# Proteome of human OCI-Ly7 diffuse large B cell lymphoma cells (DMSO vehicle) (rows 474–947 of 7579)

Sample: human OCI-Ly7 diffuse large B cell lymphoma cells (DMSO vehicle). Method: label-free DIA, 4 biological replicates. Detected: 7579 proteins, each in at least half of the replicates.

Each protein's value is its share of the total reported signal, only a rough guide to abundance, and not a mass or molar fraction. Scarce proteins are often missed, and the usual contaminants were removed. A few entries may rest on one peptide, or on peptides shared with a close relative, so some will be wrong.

Gene name,Name,Amount (ppm)
SEPTIN9,Septin-9,350
PRDX3,"Thioredoxin-dependent peroxide reductase, mitochondrial",350
GSTK1,Glutathione S-transferase kappa 1,350
PDIA4,Protein disulfide-isomerase A4,340
PPP2R1A,Serine/threonine-protein phosphatase 2A 65 kDa regulatory subunit A alpha isoform,340
RAB7A,Ras-related protein Rab-7a,340
QARS1,Glutamine--tRNA ligase,340
POLD1,DNA polymerase delta catalytic subunit,340
EIF3E,Eukaryotic translation initiation factor 3 subunit E,340
MT-CO2,Cytochrome c oxidase subunit 2,340
AKR1B1/AKR1B15,Aldo-keto reductase family 1 member B1,340
PPA1,Inorganic pyrophosphatase,340
TARDBP,TAR DNA-binding protein 43,340
CAPRIN1,Caprin-1,340
RSL1D1,Ribosomal L1 domain-containing protein 1,340
HSPA6/HSPA1L/HSPA1A/…,Heat shock 70 kDa protein 6,340
GABARAPL2,Gamma-aminobutyric acid receptor-associated protein-like 2,340
SNRPB2/SNRPA,U2 small nuclear ribonucleoprotein B'',340
RCC2,Protein RCC2,340
SNRNP200,U5 small nuclear ribonucleoprotein 200 kDa helicase,340
PRKCSH,Glucosidase 2 subunit beta,340
EIF4B,Eukaryotic translation initiation factor 4B,330
PRPF8,Pre-mRNA-processing-splicing factor 8,330
SF1,Splicing factor 1,330
RPL9,Large ribosomal subunit protein uL6,330
ARPC2,Actin-related protein 2/3 complex subunit 2,330
MAN1A1,"Mannosyl-oligosaccharide 1,2-alpha-mannosidase IA",330
TUT4,Terminal uridylyltransferase 4,330
DNMT1,DNA (cytosine-5)-methyltransferase 1,330
PSMC2,26S proteasome regulatory subunit 7,330
LRPPRC,"Leucine-rich PPR motif-containing protein, mitochondrial",330
NFKB2,Nuclear factor NF-kappa-B p100 subunit,330
ACTR1A/ACTR1B,Alpha-centractin,320
ATP1B3,Sodium/potassium-transporting ATPase subunit beta-3,320
SERPINB9,Serpin B9,320
CORO1C,Coronin-1C,320
KRAS/HRAS,GTPase KRas,320
SERF2,Small EDRK-rich factor 2,320
ARL8B/ARL8A,ADP-ribosylation factor-like protein 8B,320
TMED10,Transmembrane emp24 domain-containing protein 10,320
TXNDC17,Thioredoxin domain-containing protein 17,320
KPNA2,Importin subunit alpha-1,320
SRSF5,Serine/arginine-rich splicing factor 5,320
RBM8A,RNA-binding protein 8A,320
FXR1,RNA-binding protein FXR1,320
NAA15/NAA16,"N-alpha-acetyltransferase 15, NatA auxiliary subunit",320
LAMP2,Lysosome-associated membrane glycoprotein 2,320
G3BP2,Ras GTPase-activating protein-binding protein 2,310
BZW2,eIF5-mimic protein 1,310
HLA-A/HLA-F/HLA-H/…,"HLA class I histocompatibility antigen, A alpha chain",310
MYH11,Myosin-11,310
FH,"Fumarate hydratase, mitochondrial",310
PSIP1,PC4 and SFRS1-interacting protein,310
PSMC1,26S proteasome regulatory subunit 4,310
RPL37,Large ribosomal subunit protein eL37,310
DIDO1,Death-inducer obliterator 1,310
ARPC5,Actin-related protein 2/3 complex subunit 5,310
SNRNP70,U1 small nuclear ribonucleoprotein 70 kDa,310
AK2,"Adenylate kinase 2, mitochondrial",310
COX6C,Cytochrome c oxidase subunit 6C,310
U2AF2,Splicing factor U2AF 65 kDa subunit,300
PRDX6,Peroxiredoxin-6,300
MSH2,DNA mismatch repair protein Msh2,300
MRPS22,Small ribosomal subunit protein mS22,300
TXNRD1,"Thioredoxin reductase 1, cytoplasmic",300
MYEF2,Myelin expression factor 2,300
FKBP4,Peptidyl-prolyl cis-trans isomerase FKBP4,300
YTHDC2,3'-5' RNA helicase YTHDC2,300
EIF3L,Eukaryotic translation initiation factor 3 subunit L,300
ATP5PD,"ATP synthase peripheral stalk subunit d, mitochondrial",300
LSM14A,Protein LSM14 homolog A,300
NFKB1,Nuclear factor NF-kappa-B p105 subunit,300
EWSR1,RNA-binding protein EWS,300
HYOU1,Hypoxia up-regulated protein 1,300
RAB1B,Ras-related protein Rab-1B,300
COX5A,"Cytochrome c oxidase subunit 5A, mitochondrial",300
PRMT1,Protein arginine N-methyltransferase 1,300
DDX17,Probable ATP-dependent RNA helicase DDX17,300
ATP5MG,"ATP synthase F(0) complex subunit g, mitochondrial",300
EIF3B,Eukaryotic translation initiation factor 3 subunit B,300
GART,Trifunctional purine biosynthetic protein adenosine-3,300
NANS,N-acetylneuraminate-9-phosphate synthase,290
PRKDC,DNA-dependent protein kinase catalytic subunit,290
MYL3/MYL1,Myosin light chain 3,290
PPP1CA,Serine/threonine-protein phosphatase PP1-alpha catalytic subunit,290
CBFB,Core-binding factor subunit beta,290
SF3B2,Splicing factor 3B subunit 2,290
PNP,Purine nucleoside phosphorylase,290
TMA7,Translation machinery-associated protein 7,290
LRRC59,Leucine-rich repeat-containing protein 59,290
CSE1L,Exportin-2,290
CD74,HLA class II histocompatibility antigen gamma chain,290
PPA2,"Inorganic pyrophosphatase 2, mitochondrial",290
PSMB9,Proteasome subunit beta type-9,290
CHCHD3,MICOS complex subunit MIC19,290
MTA2/MTA1/MTA3,Metastasis-associated protein MTA2,290
ACAD9,"Complex I assembly factor ACAD9, mitochondrial",290
ANP32E,Acidic leucine-rich nuclear phosphoprotein 32 family member E,290
AHSA1,Activator of 90 kDa heat shock protein ATPase homolog 1,290
BUB3,Mitotic checkpoint protein BUB3,290
TPD52,Tumor protein D52,290
CALU,Calumenin,290
PFDN2,Prefoldin subunit 2,290
GLRX3,Glutaredoxin-3,290
MANF,Mesencephalic astrocyte-derived neurotrophic factor,290
IFI16/PYHIN1,Gamma-interferon-inducible protein 16,280
ARPC4,Actin-related protein 2/3 complex subunit 4,280
ACTL6A,Actin-like protein 6A,280
LTA4H,Leukotriene A-4 hydrolase,280
CAPZB,F-actin-capping protein subunit beta,280
HIBCH,"3-hydroxyisobutyryl-CoA hydrolase, mitochondrial",280
RUVBL2,RuvB-like 2,280
EPRS1,Bifunctional glutamate/proline--tRNA ligase,280
MYL12B/MYL12A,Myosin regulatory light chain 12B,280
SEPTIN6/SEPTIN11/SEPTIN8,Septin-6,280
CLTA,Clathrin light chain A,280
DLST,"Dihydrolipoyllysine-residue succinyltransferase component of 2-oxoglutarate dehydrogenase complex, mitochondrial",280
TBCA,Tubulin-specific chaperone A,280
PSMB8,Proteasome subunit beta type-8,280
XPNPEP1,Xaa-Pro aminopeptidase 1,280
ACTR2,Actin-related protein 2,280
RPA1,Replication protein A 70 kDa DNA-binding subunit,280
SEPTIN2,Septin-2,280
PSMB7,Proteasome subunit beta type-7,280
RABL6,Rab-like protein 6,280
TSN,Translin,280
ARPC1B,Actin-related protein 2/3 complex subunit 1B,280
DEK,Protein DEK,280
DNAJC8,DnaJ homolog subfamily C member 8,280
CHORDC1,Cysteine and histidine-rich domain-containing protein 1,280
SRRT,Serrate RNA effector molecule homolog,270
GM2A,Ganglioside GM2 activator,270
SARS1,"Serine--tRNA ligase, cytoplasmic",270
IPO5,Importin-5,270
SMARCC1/SMARCC2,SWI/SNF complex subunit SMARCC1,270
SNU13,NHP2-like protein 1,270
SKP1,S-phase kinase-associated protein 1,270
SPTBN1,"Spectrin beta chain, non-erythrocytic 1",270
UBE2V2/UBE2V1,Ubiquitin-conjugating enzyme E2 variant 2,270
RPS27A,Ubiquitin-ribosomal protein eS31 fusion protein,270
EDF1,Endothelial differentiation-related factor 1,270
SAE1,SUMO-activating enzyme subunit 1,270
MRPL11,Large ribosomal subunit protein uL11m,270
ABCE1,ATP-binding cassette sub-family E member 1,270
GCN1,Stalled ribosome sensor GCN1,270
RRM2,Ribonucleoside-diphosphate reductase subunit M2,270
SRSF4,Serine/arginine-rich splicing factor 4,270
NOP58,Nucleolar protein 58,260
CDK1,Cyclin-dependent kinase 1,260
TEX10,Testis-expressed protein 10,260
OLA1,Obg-like ATPase 1,260
PDHA1/PDHA2,"Pyruvate dehydrogenase E1 component subunit alpha, somatic form, mitochondrial",260
GLO1,Lactoylglutathione lyase,260
SMAP,Small acidic protein,260
AP1B1,AP-1 complex subunit beta-1,260
DDX39B,Spliceosome RNA helicase DDX39B,260
ASF1B/ASF1A,Histone chaperone ASF1B,260
LSP1,Lymphocyte-specific protein 1,260
YARS1,"Tyrosine--tRNA ligase, cytoplasmic",260
GOT1,"Aspartate aminotransferase, cytoplasmic",260
RCSD1,CapZ-interacting protein,260
LUC7L2/LUC7L,Putative RNA-binding protein Luc7-like 2,260
U2AF1,Splicing factor U2AF 35 kDa subunit,260
EIF2S1,Eukaryotic translation initiation factor 2 subunit 1,260
IKZF3,Zinc finger protein Aiolos,260
PSMD1,26S proteasome non-ATPase regulatory subunit 1,260
MTHFD2,"Bifunctional methylenetetrahydrofolate dehydrogenase/cyclohydrolase, mitochondrial",260
RPS12,Small ribosomal subunit protein eS12,260
SF3A1,Splicing factor 3A subunit 1,260
RPL38,Large ribosomal subunit protein eL38,260
HLA-C/HLA-B,"HLA class I histocompatibility antigen, C alpha chain",260
CARM1,Histone-arginine methyltransferase CARM1,250
EIF3D,Eukaryotic translation initiation factor 3 subunit D,250
SF3B3,Splicing factor 3B subunit 3,250
ATP5IF1,"ATPase inhibitor, mitochondrial",250
DARS1,"Aspartate--tRNA ligase, cytoplasmic",250
SNRPD2,Small nuclear ribonucleoprotein Sm D2,250
NSFL1C,NSFL1 cofactor p47,250
CLINT1,Clathrin interactor 1,250
RFC2,Replication factor C subunit 2,250
API5,Apoptosis inhibitor 5,250
DDOST,Dolichyl-diphosphooligosaccharide--protein glycosyltransferase 48 kDa subunit,250
CYCS,Cytochrome c,250
PSME1,Proteasome activator complex subunit 1,250
PSMC3,26S proteasome regulatory subunit 6A,250
TMED2,Transmembrane emp24 domain-containing protein 2,250
GRB2,Growth factor receptor-bound protein 2,250
NARS1,"Asparagine--tRNA ligase, cytoplasmic",250
XPO1,Exportin-1,240
EIF3H,Eukaryotic translation initiation factor 3 subunit H,240
PSMC6,26S proteasome regulatory subunit 10B,240
UQCRC2,"Cytochrome b-c1 complex subunit 2, mitochondrial",240
SWAP70,Switch-associated protein 70,240
RNF20,E3 ubiquitin-protein ligase BRE1A,240
SF3A3,Splicing factor 3A subunit 3,240
HK1,Hexokinase-1,240
SRRM1,Serine/arginine repetitive matrix protein 1,240
ACTR3/ACTR3B,Actin-related protein 3,240
BTF3,Transcription factor BTF3,240
RPN2,Dolichyl-diphosphooligosaccharide--protein glycosyltransferase subunit 2,240
ARF4,ADP-ribosylation factor 4,240
ELOC,Elongin-C,240
SMARCA4/SMARCA2,SWI/SNF-related matrix-associated actin-dependent regulator of chromatin subfamily A member 4,240
CAND1,Cullin-associated NEDD8-dissociated protein 1,240
SAR1A/SAR1B,Small COPII coat GTPase SAR1A,240
DGKA,Diacylglycerol kinase alpha,240
NUP93,Nuclear pore complex protein Nup93,240
PRPS1/PRPS1L1,Ribose-phosphate pyrophosphokinase 1,240
HPRT1,Hypoxanthine-guanine phosphoribosyltransferase,240
MSH6,DNA mismatch repair protein Msh6,230
NAT10,RNA cytidine acetyltransferase,230
TRIR,Telomerase RNA component interacting RNase,230
PSMD3,26S proteasome non-ATPase regulatory subunit 3,230
HADHA,"Trifunctional enzyme subunit alpha, mitochondrial",230
DHFR/DHFR2,Dihydrofolate reductase,230
SSR1,Translocon-associated protein subunit alpha,230
PSMB2,Proteasome subunit beta type-2,230
LBR,Delta(14)-sterol reductase LBR,230
TCL1A,T-cell leukemia/lymphoma protein 1A,230
LASP1,LIM and SH3 domain protein 1,230
BCLAF1,Bcl-2-associated transcription factor 1,230
CTPS1,CTP synthase 1,230
EIF4E,Eukaryotic translation initiation factor 4E,230
UBL4A,Ubiquitin-like protein 4A,230
HNRNPDL,Heterogeneous nuclear ribonucleoprotein D-like,230
PSMD13,26S proteasome non-ATPase regulatory subunit 13,230
HNRNPA0,Heterogeneous nuclear ribonucleoprotein A0,230
VPS29,Vacuolar protein sorting-associated protein 29,230
UGP2,UTP--glucose-1-phosphate uridylyltransferase,230
TCEA1,Transcription elongation factor A protein 1,230
HSD17B10,3-hydroxyacyl-CoA dehydrogenase type-2,230
VPS35,Vacuolar protein sorting-associated protein 35,220
SNRPF,Small nuclear ribonucleoprotein F,220
DBI,Acyl-CoA-binding protein,220
NIP7,60S ribosome subunit biogenesis protein NIP7 homolog,220
BAG2,BAG family molecular chaperone regulator 2,220
ACP1,Low molecular weight phosphotyrosine protein phosphatase,220
ZEB1,Zinc finger E-box-binding homeobox 1,220
RAB8A/RAB1A/RAB8B/…,Ras-related protein Rab-8A,220
ICAM2,Intercellular adhesion molecule 2,220
PSMD6,26S proteasome non-ATPase regulatory subunit 6,220
EIF5,Eukaryotic translation initiation factor 5,220
DYNC1H1,Cytoplasmic dynein 1 heavy chain 1,220
LMNB2,Lamin-B2,220
HNRNPUL2,Heterogeneous nuclear ribonucleoprotein U-like protein 2,220
RUVBL1,RuvB-like 1,220
YBX1,Y-box-binding protein 1,220
PSMC4,26S proteasome regulatory subunit 6B,220
PMPCB/UQCRC1,Mitochondrial-processing peptidase subunit beta,220
SLC3A2,Amino acid transporter heavy chain SLC3A2,220
TARS1,"Threonine--tRNA ligase 1, cytoplasmic",220
EIF3C/EIF3CL,Eukaryotic translation initiation factor 3 subunit C,220
PNN,Pinin,220
SF3B6,Splicing factor 3B subunit 6,220
ILK,Scaffold protein ILK,210
HSD17B12,Very-long-chain 3-oxoacyl-CoA reductase,210
PSMB3,Proteasome subunit beta type-3,210
RANGAP1,Ran GTPase-activating protein 1,210
PSMB5,Proteasome subunit beta type-5,210
SF3B1,Splicing factor 3B subunit 1,210
HMGN1,Non-histone chromosomal protein HMG-14,210
SARNP,SAP domain-containing ribonucleoprotein,210
STRAP,Serine-threonine kinase receptor-associated protein,210
GNAI2/GNAS/GNAI3/…,Guanine nucleotide-binding protein G(i) subunit alpha-2,210
CCNB1,G2/mitotic-specific cyclin-B1,210
MKI67,Proliferation marker protein Ki-67,210
IGF2BP3,Insulin-like growth factor 2 mRNA-binding protein 3,210
ETFA,"Electron transfer flavoprotein subunit alpha, mitochondrial",210
VAPA,Vesicle-associated membrane protein-associated protein A,210
AP1G1,AP-1 complex subunit gamma-1,210
ASNS,Asparagine synthetase [glutamine-hydrolyzing],210
UMPS,Uridine 5'-monophosphate synthase,210
ARPC3,Actin-related protein 2/3 complex subunit 3,210
SSB,Lupus La protein,210
NOP2,28S rRNA (cytosine(4447)-C(5))-methyltransferase,210
DCK,Deoxycytidine kinase,210
HLA-DPA1,"HLA class II histocompatibility antigen, DP alpha 1 chain",210
DLD,"Dihydrolipoyl dehydrogenase, mitochondrial",210
ENOPH1,Enolase-phosphatase E1,210
RPA2,Replication protein A 32 kDa subunit,210
ATP5MF,"ATP synthase F(0) complex subunit f, mitochondrial",210
STX7,Syntaxin-7,210
MAD2L1,Mitotic spindle assembly checkpoint protein MAD2A,200
PPIF,"Peptidyl-prolyl cis-trans isomerase F, mitochondrial",200
EHD1/EHD3/EHD2,EH domain-containing protein 1,200
CD38,ADP-ribosyl cyclase/cyclic ADP-ribose hydrolase 1,200
DTYMK,Thymidylate kinase,200
SSRP1,FACT complex subunit SSRP1,200
PDCD6IP,Programmed cell death 6-interacting protein,200
PPP1CB/PPP1CA/PPP1CC,Serine/threonine-protein phosphatase PP1-beta catalytic subunit,200
SRRM2,Serine/arginine repetitive matrix protein 2,200
ITGB2,Integrin beta-2,200
COPA,Coatomer subunit alpha,200
TMX1,Thioredoxin-related transmembrane protein 1,200
DECR1,"2,4-dienoyl-CoA reductase [(3E)-enoyl-CoA-producing], mitochondrial",200
HAT1,Histone acetyltransferase type B catalytic subunit,200
DLAT,"Dihydrolipoyllysine-residue acetyltransferase component of pyruvate dehydrogenase complex, mitochondrial",200
VAMP8,Vesicle-associated membrane protein 8,200
PPP5C,Serine/threonine-protein phosphatase 5,200
DDX6,Probable ATP-dependent RNA helicase DDX6,200
RAB1A,Ras-related protein Rab-1A,200
FERMT3,Fermitin family homolog 3,200
FARSB,Phenylalanine--tRNA ligase beta subunit,200
CCAR2,Cell cycle and apoptosis regulator protein 2,200
PSMB6,Proteasome subunit beta type-6,200
CD79B,B-cell antigen receptor complex-associated protein beta chain,200
TCOF1,Treacle protein,200
UTP20,Small subunit processome component 20 homolog,200
EIF3J,Eukaryotic translation initiation factor 3 subunit J,200
PSMB10,Proteasome subunit beta type-10,200
LMAN1,Protein ERGIC-53,200
IQGAP1/IQGAP2,Ras GTPase-activating-like protein IQGAP1,200
CPSF6,Cleavage and polyadenylation specificity factor subunit 6,200
ATXN2L/ATXN2,Ataxin-2-like protein,200
CHD4,Chromodomain-helicase-DNA-binding protein 4,200
MTHFD1L,"Monofunctional C1-tetrahydrofolate synthase, mitochondrial",200
CDV3,Protein CDV3 homolog,190
PSMD12,26S proteasome non-ATPase regulatory subunit 12,190
ATP2A2,Sarcoplasmic/endoplasmic reticulum calcium ATPase 2,190
SF3A2,Splicing factor 3A subunit 2,190
APRT,Adenine phosphoribosyltransferase,190
DDB1,DNA damage-binding protein 1,190
PFAS,Phosphoribosylformylglycinamidine synthase,190
UQCRFS1/UQCRFS1P1,"Cytochrome b-c1 complex subunit Rieske, mitochondrial",190
SLIRP,"SRA stem-loop-interacting RNA-binding protein, mitochondrial",190
TTC1,Tetratricopeptide repeat protein 1,190
UQCRC1,"Cytochrome b-c1 complex subunit 1, mitochondrial",190
EIF5B,Eukaryotic translation initiation factor 5B,190
LSM6,U6 snRNA-associated Sm-like protein LSm6,190
ANXA5,Annexin A5,190
CCDC88B,Coiled-coil domain-containing protein 88B,190
SLC22A8,Organic anion transporter 3,190
PFKP,"ATP-dependent 6-phosphofructokinase, platelet type",190
VBP1,Prefoldin subunit 3,190
CNDP2,Cytosolic non-specific dipeptidase,190
HADH,"Hydroxyacyl-coenzyme A dehydrogenase, mitochondrial",190
CSNK2A1/CSNK2A3,Casein kinase II subunit alpha,190
RAB35,Ras-related protein Rab-35,190
SEC23B,Protein transport protein Sec23B,190
SF3B4,Splicing factor 3B subunit 4,190
MARS1,"Methionine--tRNA ligase, cytoplasmic",190
G6PD,Glucose-6-phosphate 1-dehydrogenase,190
ERP44,Endoplasmic reticulum resident protein 44,190
VAPB,Vesicle-associated membrane protein-associated protein B/C,190
PDCD5,Programmed cell death protein 5,190
RBM17,Splicing factor 45,190
KIF5B/KIF5C/KIF5A,Kinesin-1 heavy chain,190
SMARCA5/SMARCA1,SWI/SNF-related matrix-associated actin-dependent regulator of chromatin subfamily A member 5,190
IPO7,Importin-7,190
PCMT1,Protein-L-isoaspartate(D-aspartate) O-methyltransferase,190
KARS1,Lysine--tRNA ligase,190
HSPA1A/HSPA1B,Heat shock 70 kDa protein 1A,190
HDGF,Hepatoma-derived growth factor,190
SEC62,Translocation protein SEC62,180
POLR2E,"DNA-directed RNA polymerases I, II, and III subunit RPABC1",180
LSM8,U6 snRNA-associated Sm-like protein LSm8,180
EIF3A,Eukaryotic translation initiation factor 3 subunit A,180
UBAP2L,Ubiquitin-associated protein 2-like,180
PCNP,PEST proteolytic signal-containing nuclear protein,180
EIF6,Eukaryotic translation initiation factor 6,180
DHX15,ATP-dependent RNA helicase DHX15,180
GTF2I,General transcription factor II-I,180
RNPS1,RNA-binding protein with serine-rich domain 1,180
PHF5A,PHD finger-like domain-containing protein 5A,180
SMC2,Structural maintenance of chromosomes protein 2,180
CIAPIN1,Anamorsin,180
PPIL1,Peptidyl-prolyl cis-trans isomerase-like 1,180
SLC25A1,"Tricarboxylate transport protein, mitochondrial",180
LSM4,U6 snRNA-associated Sm-like protein LSm4,180
GNB1/GNB2/GNB4,Guanine nucleotide-binding protein G(I)/G(S)/G(T) subunit beta-1,180
CHMP4B,Charged multivesicular body protein 4b,180
RARS1,"Arginine--tRNA ligase, cytoplasmic",180
RBM3,RNA-binding protein 3,180
CAD,Multifunctional protein CAD,180
SPCS3,Signal peptidase complex subunit 3,180
OSTF1,Osteoclast-stimulating factor 1,180
ARHGAP25,Rho GTPase-activating protein 25,180
PRDX5,"Peroxiredoxin-5, mitochondrial",180
RBM25,RNA-binding protein 25,180
AP2A1,AP-2 complex subunit alpha-1,180
GRHPR,Glyoxylate reductase/hydroxypyruvate reductase,180
PSMD8,26S proteasome non-ATPase regulatory subunit 8,180
DNAJA2,DnaJ homolog subfamily A member 2,180
PSMD9,26S proteasome non-ATPase regulatory subunit 9,170
DYNLL1/DYNLL2,"Dynein light chain 1, cytoplasmic",170
RNASEH2B,Ribonuclease H2 subunit B,170
PSMD4,26S proteasome non-ATPase regulatory subunit 4,170
RAD23B,UV excision repair protein RAD23 homolog B,170
PDCD4,Programmed cell death protein 4,170
KIF11,Kinesin-like protein KIF11,170
NUP98,Nuclear pore complex protein Nup98-Nup96,170
EIF2A,Eukaryotic translation initiation factor 2A,170
IDH3B,"Isocitrate dehydrogenase [NAD] subunit beta, mitochondrial",170
GSTO1,Glutathione S-transferase omega-1,170
COPG1,Coatomer subunit gamma-1,170
CELF1,CUGBP Elav-like family member 1,170
DNAJC19,Mitochondrial import inner membrane translocase subunit TIM14,170
U2SURP,U2 snRNP-associated SURP motif-containing protein,170
CTR9,RNA polymerase-associated protein CTR9 homolog,170
GCLC,Glutamate--cysteine ligase catalytic subunit,170
SEPTIN1,Septin-1,170
BANF1,Barrier-to-autointegration factor,170
MT-CYB,Cytochrome b,170
VRK1,Serine/threonine-protein kinase VRK1,170
PSMD14,26S proteasome non-ATPase regulatory subunit 14,170
SRPRA,Signal recognition particle receptor subunit alpha,170
STT3A,Dolichyl-diphosphooligosaccharide--protein glycosyltransferase subunit STT3A,170
UHRF1,E3 ubiquitin-protein ligase UHRF1,170
ANXA7,Annexin A7,170
CHTOP,Chromatin target of PRMT1 protein,170
UPF1,Regulator of nonsense transcripts 1,170
ACTA1/ACTC1/ACTG2,"Actin, alpha skeletal muscle",170
NDUFS3,"NADH dehydrogenase [ubiquinone] iron-sulfur protein 3, mitochondrial",170
RAB14,Ras-related protein Rab-14,170
UTP14A,U3 small nucleolar RNA-associated protein 14 homolog A,170
NUF2,Kinetochore protein Nuf2,170
IARS1,"Isoleucine--tRNA ligase, cytoplasmic",170
SNRPA1,U2 small nuclear ribonucleoprotein A',170
DPP3,Dipeptidyl peptidase 3,170
PAK2,Serine/threonine-protein kinase PAK 2,170
RBM4/RBM4B,RNA-binding protein 4,170
HADHB,"Trifunctional enzyme subunit beta, mitochondrial",170
FLNA,Filamin-A,170
MAGOH/MAGOHB,Protein mago nashi homolog,160
PBK,Lymphokine-activated killer T-cell-originated protein kinase,160
SRSF10,Serine/arginine-rich splicing factor 10,160
ACOT7,Cytosolic acyl coenzyme A thioester hydrolase,160
ETF1,Eukaryotic peptide chain release factor subunit 1,160
CSNK2B,Casein kinase II subunit beta,160
UBQLN4/UBQLN2/UBQLN1,Ubiquilin-4,160
DDX27,Probable ATP-dependent RNA helicase DDX27,160
NUMA1,Nuclear mitotic apparatus protein 1,160
SMC3,Structural maintenance of chromosomes protein 3,160
ZNF207,BUB3-interacting and GLEBS motif-containing protein ZNF207,160
SSR4,Translocon-associated protein subunit delta,160
SUGT1,Protein SGT1 homolog,160
ERP29,Endoplasmic reticulum resident protein 29,160
PDHB,"Pyruvate dehydrogenase E1 component subunit beta, mitochondrial",160
CRYZ,Quinone oxidoreductase,160
RAC1,Ras-related C3 botulinum toxin substrate 1,160
DNAJC9,DnaJ homolog subfamily C member 9,160
RECQL,ATP-dependent DNA helicase Q1,160
LMAN2,Vesicular integral-membrane protein VIP36,160
UBQLN1,Ubiquilin-1,160
ANXA6,Annexin A6,160
MYBBP1A,Myb-binding protein 1A,160
B2M,Beta-2-microglobulin,160
RPF2,Ribosome production factor 2 homolog,160
GSPT1,Eukaryotic peptide chain release factor GTP-binding subunit ERF3A,160
SUMO1,Small ubiquitin-related modifier 1,160
TXNL1,Thioredoxin-like protein 1,160
HMGB3,High mobility group protein B3,160
CYFIP2,Cytoplasmic FMR1-interacting protein 2,160
NAA10/NAA11,N-alpha-acetyltransferase 10,160
LIG1,DNA ligase 1,160
SUCLG1,"Succinate--CoA ligase [ADP/GDP-forming] subunit alpha, mitochondrial",160
RTRAF,"RNA transcription, translation and transport factor protein",160
RBM39,RNA-binding protein 39,160
SLC16A1,Monocarboxylate transporter 1,160
NDUFB11,"NADH dehydrogenase [ubiquinone] 1 beta subcomplex subunit 11, mitochondrial",160
BCAP31,B-cell receptor-associated protein 31,160
SEC22B,Vesicle-trafficking protein SEC22b,160
AKR1A1,Aldo-keto reductase family 1 member A1,160
IDH3A,"Isocitrate dehydrogenase [NAD] subunit alpha, mitochondrial",160
RRP8,Ribosomal RNA-processing protein 8,150
TNPO1,Transportin-1,150
HMGN5,High mobility group nucleosome-binding domain-containing protein 5,150
PRPS2/PRPS1/PRPS1L1,Ribose-phosphate pyrophosphokinase 2,150
MYCBP2,E3 ubiquitin-protein ligase MYCBP2,150
GLS,"Glutaminase kidney isoform, mitochondrial",150
NCBP1,Nuclear cap-binding protein subunit 1,150
CHD2,Chromodomain-helicase-DNA-binding protein 2,150
RIPOR2,Rho family-interacting cell polarization regulator 2,150
PALM2AKAP2,PALM2-AKAP2 fusion protein,150